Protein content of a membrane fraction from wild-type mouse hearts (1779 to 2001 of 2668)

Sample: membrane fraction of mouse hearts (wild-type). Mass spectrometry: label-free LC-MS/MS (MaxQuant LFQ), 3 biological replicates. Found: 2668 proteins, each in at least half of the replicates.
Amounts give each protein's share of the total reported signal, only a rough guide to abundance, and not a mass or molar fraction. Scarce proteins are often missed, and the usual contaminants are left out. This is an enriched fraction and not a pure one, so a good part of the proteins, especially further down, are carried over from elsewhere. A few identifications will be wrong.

Rank	Gene	Protein	Share (ppm)
1779	Cops6	COP9 signalosome complex subunit 6	30
1780	Afg3l1	Mitochondrial inner membrane m-AAA protease component AFG3L1	30
1781	Lmod2	Leiomodin-2	30
1782	Ctnnd1	Catenin delta-1	30
1783	Plin2	Perilipin-2	30
1784	Nedd4	E3 ubiquitin-protein ligase NEDD4	30
1785	Clic5	Chloride intracellular channel protein 5	30
1786	Emc4	ER membrane protein complex subunit 4	30
1787	Rufy1	RUN and FYVE domain-containing protein 1	30
1788	Tuba8	Tubulin alpha-8 chain	30
1789	Fkbp4	Peptidyl-prolyl cis-trans isomerase FKBP4	30
1790	Sspn	Sarcospan	30
1791	Efr3a	Protein EFR3 homolog A	30
1792	Enpp4	Bis(5'-adenosyl)-triphosphatase enpp4	30
1793	Itgav	Integrin alpha-V	29
1794	Rcn3	Reticulocalbin-3	29
1795	Slc44a1	Choline transporter-like protein 1	29
1796	Trabd	TraB domain-containing protein	29
1797	Cd14	Monocyte differentiation antigen CD14	29
1798	Usp14	Ubiquitin carboxyl-terminal hydrolase 14	29
1799	Sirt3	NAD-dependent protein deacetylase sirtuin-3	29
1800	Ybx3	Y-box-binding protein 3	29
1801	Parl	Presenilin-associated rhomboid-like protein, mitochondrial	29
1802	Gng11	Guanine nucleotide-binding protein G(I)/G(S)/G(O) subunit gamma-11	29
1803	Acot11	Acyl-coenzyme A thioesterase 11	29
1804	Abcd1	ATP-binding cassette sub-family D member 1	29
1805	Hnrnph2	Heterogeneous nuclear ribonucleoprotein H2	29
1806	Smpdl3a	Cyclic GMP-AMP phosphodiesterase SMPDL3A	29
1807	RtcA	RNA 3'-terminal phosphate cyclase	29
1808	Pls3	Plastin-3	29
1809	Adcy6	Adenylate cyclase type 6	29
1810	Xpnpep3	Xaa-Pro aminopeptidase 3	29
1811	Gsk3b	Glycogen synthase kinase-3 beta	29
1812	Lpcat3	Lysophospholipid acyltransferase 5	29
1813	Emilin1	EMILIN-1	29
1814	Tacc2	Transforming, acidic coiled-coil containing protein 2	29
1815	Cap2	Adenylyl cyclase-associated protein 2	28
1816	Ero1a	ERO1-like protein alpha	28
1817	Map3k20	Mitogen-activated protein kinase kinase kinase 20	28
1818	Ptgfrn	Prostaglandin F2 receptor negative regulator	28
1819	Cox18	Cytochrome c oxidase assembly protein COX18, mitochondrial	28
1820	Klhl31	Kelch-like protein 31	28
1821	Sec61b	Protein transport protein Sec61 subunit beta	28
1822	Esyt2	Extended synaptotagmin-2	28
1823	Vps16	Vacuolar protein sorting-associated protein 16 homolog	28
1824	Eif3c	Eukaryotic translation initiation factor 3 subunit C	28
1825	Gdi1	Rab GDP dissociation inhibitor alpha	28
1826	Nubpl	Iron-sulfur cluster transfer protein NUBPL	28
1827	Sars2	Serine--tRNA ligase, mitochondrial	28
1828	Tspan9	Tetraspanin-9	28
1829	Ahcy	Adenosylhomocysteinase	28
1830	Tmem135	Transmembrane protein 135	28
1831	Vps13d	Vacuolar protein sorting 13D	28
1832	Itpr1	Inositol 1,4,5-trisphosphate-gated calcium channel ITPR1	28
1833	Myo1d	Unconventional myosin-Id	28
1834	Spryd4	SPRY domain-containing protein 4	28
1835	Mrpl42	Large ribosomal subunit protein mL42	28
1836	Arhgef2	Rho guanine nucleotide exchange factor 2	28
1837	Mthfd1	C-1-tetrahydrofolate synthase, cytoplasmic	28
1838	Prob1	Proline rich basic protein 1	28
1839	Cdnf	Cerebral dopamine neurotrophic factor	28
1840	Msrb2	Methionine-R-sulfoxide reductase B2, mitochondrial	28
1841	Skp1	S-phase kinase-associated protein 1	28
1842	Guf1	Translation factor Guf1, mitochondrial	28
1843	Lta4h	Leukotriene A-4 hydrolase	28
1844	Slc9a6	Sodium/hydrogen exchanger 6	28
1845	Atox1	Copper transport protein ATOX1	28
1846	Coq8b	Atypical kinase COQ8B, mitochondrial	27
1847	Cct5	T-complex protein 1 subunit epsilon	27
1848	Hagh	Hydroxyacylglutathione hydrolase, mitochondrial	27
1849	Ptpn11	Tyrosine-protein phosphatase non-receptor type 11	27
1850	Pi16	Peptidase inhibitor 16	27
1851	Mtif2	Translation initiation factor IF-2, mitochondrial	27
1852	Akr1a1	Aldo-keto reductase family 1 member A1	27
1853	Atic	Bifunctional purine biosynthesis protein ATIC	27
1854	Mtpap	Poly(A) RNA polymerase, mitochondrial	27
1855	Dlg1	Disks large homolog 1	27
1856	Ago2	Protein argonaute-2	27
1857	Cd300lg	CMRF35-like molecule 9	27
1858	Basp1	Brain acid soluble protein 1	27
1859	Mdp1	Magnesium-dependent phosphatase 1	27
1860	Atp11a	Phospholipid-transporting ATPase IH	27
1861	Map2k4	Dual specificity mitogen-activated protein kinase kinase 4	27
1862	Pdp1	[Pyruvate dehydrogenase [acetyl-transferring]]-phosphatase 1, mitochondrial	27
1863	Trim25	E3 ubiquitin/ISG15 ligase TRIM25	27
1864	Lnpk	Endoplasmic reticulum junction formation protein lunapark	27
1865	Mapk1	Mitogen-activated protein kinase 1	27
1866	Pm20d1	N-fatty-acyl-amino acid synthase/hydrolase PM20D1	27
1867	Csnk2a1	Casein kinase II subunit alpha	27
1868	Rbm3	RNA-binding protein 3	27
1869	Dab2	Disabled homolog 2	27
1870	Tamm41	Phosphatidate cytidylyltransferase, mitochondrial	27
1871	Acsl6	Long-chain-fatty-acid--CoA ligase 6	27
1872	Itga1	Integrin alpha-1	27
1873	Mtor	Serine/threonine-protein kinase mTOR	27
1874	Icam2	Intercellular adhesion molecule 2	27
1875	Fmnl2	Formin-like protein 2	27
1876	Tm9sf4	Transmembrane 9 superfamily member 4	27
1877	Enpp3	Ectonucleotide pyrophosphatase/phosphodiesterase family member 3	27
1878	Elmod2	ELMO domain-containing protein 2	26
1879	Caskin2	Caskin-2	26
1880	Plcb4	Phosphoinositide phospholipase C	26
1881	Yif1b	Protein YIF1B	26
1882	Smad2	Mothers against decapentaplegic homolog 2	26
1883	Cmya5	Cardiomyopathy-associated protein 5	26
1884	Ca14	Carbonic anhydrase 14	26
1885	B4gat1	Beta-1,4-glucuronyltransferase 1	26
1886	Eif3m	Eukaryotic translation initiation factor 3 subunit M	26
1887	Vti1a	Vesicle transport through interaction with t-SNAREs homolog 1A	26
1888	Pitpnb	Phosphatidylinositol transfer protein beta isoform	26
1889	Psmb8	Proteasome subunit beta type-8	26
1890	Pex10	Peroxisome biogenesis factor 10	26
1891	Vwa1	von Willebrand factor A domain-containing protein 1	26
1892	Ddrgk1	DDRGK domain-containing protein 1	26
1893	Mapre1	Microtubule-associated protein RP/EB family member 1	26
1894	Pgd	6-phosphogluconate dehydrogenase, decarboxylating	26
1895	Cox11	Cytochrome c oxidase assembly protein COX11, mitochondrial	26
1896	Sec23ip	SEC23-interacting protein	26
1897	Col1a1	Collagen alpha-1(I) chain	26
1898	Uqcc4	Ubiquinol-cytochrome c reductase complex assembly factor 4	26
1899	Asrgl1	Isoaspartyl peptidase/L-asparaginase	25
1900	Eif3d	Eukaryotic translation initiation factor 3 subunit D	25
1901	Cyfip1/Cyfip2	Cytoplasmic FMR1-interacting protein 1	25
1902	Pgs1	CDP-diacylglycerol--glycerol-3-phosphate 3-phosphatidyltransferase, mitochondrial	25
1903	Nudt12	NAD-capped RNA hydrolase NUDT12	25
1904	Art1	GPI-linked NAD(P)(+)--arginine ADP-ribosyltransferase 1	25
1905	Lsmem2	Leucine-rich single-pass membrane protein 2	25
1906	Slc25a35	Solute carrier family 25 member 35	25
1907	Twf1	Twinfilin-1	25
1908	Ank3	Ankyrin-3	25
1909	Scara5	Scavenger receptor class A member 5	25
1910	Clpx	ATP-dependent clpX-like chaperone, mitochondrial	25
1911	Antkmt	Adenine nucleotide translocase lysine N-methyltransferase	25
1912	Gnb3	Guanine nucleotide-binding protein G(I)/G(S)/G(T) subunit beta-3	25
1913	Dut	Deoxyuridine 5'-triphosphate nucleotidohydrolase	25
1914	Mrpl32	Large ribosomal subunit protein bL32m	25
1915	Pisd	Phosphatidylserine decarboxylase proenzyme, mitochondrial	25
1916	Smpx	Small muscular protein	25
1917	Acot7	Cytosolic acyl coenzyme A thioester hydrolase	25
1918	Pmpcb	Mitochondrial-processing peptidase subunit beta	25
1919	Vps26a	Vacuolar protein sorting-associated protein 26A	25
1920	F13a1	Coagulation factor XIII A chain	25
1921	Mia2	Melanoma inhibitory activity protein 2	25
1922	Oxsm	3-oxoacyl-[acyl-carrier-protein] synthase, mitochondrial	25
1923	Slc28a2/Slc28a1	Sodium/nucleoside cotransporter 2	25
1924	Emc8	ER membrane protein complex subunit 8	25
1925	Arpc1b	Actin-related protein 2/3 complex subunit 1B	25
1926	Hnrnpa3	Heterogeneous nuclear ribonucleoprotein A3	25
1927	Aldh1b1	Aldehyde dehydrogenase X, mitochondrial	25
1928	Adam10	Disintegrin and metalloproteinase domain-containing protein 10	25
1929	Tomm34	Mitochondrial import receptor subunit TOM34	25
1930	Ddx19a	ATP-dependent RNA helicase DDX19A	25
1931	Dctn3	Dynactin subunit 3	24
1932	Parvb	Beta-parvin	24
1933	Rab4b	Ras-related protein Rab-4B	24
1934	Mrps11	Small ribosomal subunit protein uS11m	24
1935	Actr10	Actin-related protein 10	24
1936	Snx2	Sorting nexin-2	24
1937	Fastkd2	FAST kinase domain-containing protein 2, mitochondrial	24
1938	Dhdh	Trans-1,2-dihydrobenzene-1,2-diol dehydrogenase	24
1939	Nudc	Nuclear migration protein nudC	24
1940	Aco1	Cytoplasmic aconitate hydratase	24
1941	Trip10	Cdc42-interacting protein 4	24
1942	Syt1	Synaptotagmin-1	24
1943	Map2k2	Dual specificity mitogen-activated protein kinase kinase 2	24
1944	Sfpq	Splicing factor, proline- and glutamine-rich	24
1945	Ntpcr	Cancer-related nucleoside-triphosphatase homolog	24
1946	Arpc5l	Actin-related protein 2/3 complex subunit 5-like protein	24
1947	Etfrf1	Electron transfer flavoprotein regulatory factor 1	24
1948	Tmem126b	Complex I assembly factor TMEM126B, mitochondrial	24
1949	Bnip3	BCL2/adenovirus E1B 19 kDa protein-interacting protein 3	24
1950	Coro1b	Coronin-1B	24
1951	Acot8	Acyl-coenzyme A thioesterase 8	24
1952	Tgfbi	Transforming growth factor-beta-induced protein ig-h3	24
1953	Pck2	Phosphoenolpyruvate carboxykinase [GTP], mitochondrial	24
1954	Tst	Thiosulfate sulfurtransferase	24
1955	Eepd1	Endonuclease/exonuclease/phosphatase family domain-containing protein 1	24
1956	Siglec1	Sialoadhesin	24
1957	Epb41l3	Band 4.1-like protein 3	24
1958	Nexn	Nexilin	24
1959	Hax1	HCLS1-associated protein X-1	24
1960	Selenot	Thioredoxin reductase-like selenoprotein T	24
1961	Ppa1	Inorganic pyrophosphatase	24
1962	Kcnj11	ATP-sensitive inward rectifier potassium channel 11	24
1963	Golga2	Golgin subfamily A member 2	24
1964	Stx17	Syntaxin-17	24
1965	Ttc19	Tetratricopeptide repeat protein 19, mitochondrial	24
1966	Osbpl8	Oxysterol-binding protein-related protein 8	23
1967	Sec13	Protein SEC13 homolog	23
1968	Hip1	Huntingtin-interacting protein 1	23
1969	Slc44a2	Choline transporter-like protein 2	23
1970	Rab8a	Ras-related protein Rab-8A	23
1971	Bloc1s1	Biogenesis of lysosome-related organelles complex 1 subunit 1	23
1972	Mul1	Mitochondrial ubiquitin ligase activator of NFKB 1	23
1973	Odr4	Protein odr-4 homolog	23
1974	Ldah	Lipid droplet-associated hydrolase	23
1975	Copb2	Coatomer subunit beta'	23
1976	Map2k1	Dual specificity mitogen-activated protein kinase kinase 1	23
1977	Rab5a	Ras-related protein Rab-5A	23
1978	Ufd1	Ubiquitin recognition factor in ER-associated degradation protein 1	23
1979	Ccny	Cyclin-Y	23
1980	Fundc1	FUN14 domain-containing protein 1	23
1981	Lgmn	Legumain	23
1982	Gart	Trifunctional purine biosynthetic protein adenosine-3	23
1983	Uqcc3	Ubiquinol-cytochrome-c reductase complex assembly factor 3	23
1984	Dusp3	Dual specificity protein phosphatase 3	23
1985	Ppp2r5a	Serine/threonine-protein phosphatase 2A 56 kDa regulatory subunit alpha isoform	23
1986	Ppp2r2a	Serine/threonine-protein phosphatase 2A 55 kDa regulatory subunit B alpha isoform	23
1987	Ctsh	Pro-cathepsin H	23
1988	Gcn1	Stalled ribosome sensor GCN1	23
1989	Map1lc3a	Microtubule-associated protein 1 light chain 3 alpha	23
1990	Smim26	Gene model 561, (NCBI)	23
1991	Cad	Multifunctional protein CAD	23
1992	Cyp20a1	Cytochrome P450 20A1	23
1993	Adhfe1	Hydroxyacid-oxoacid transhydrogenase, mitochondrial	23
1994	Gbf1	Golgi-specific brefeldin A-resistance guanine nucleotide exchange factor 1	23
1995	Ddb1	DNA damage-binding protein 1	22
1996	Lrrc10	Leucine-rich repeat-containing protein 10	22
1997	Abhd18	Protein ABHD18	22
1998	Stx18	Syntaxin-18	22
1999	Endod1	Endonuclease domain-containing 1 protein	22
2000	Hars2	Histidine--tRNA ligase, mitochondrial	22
2001	Rnh1	Ribonuclease inhibitor	22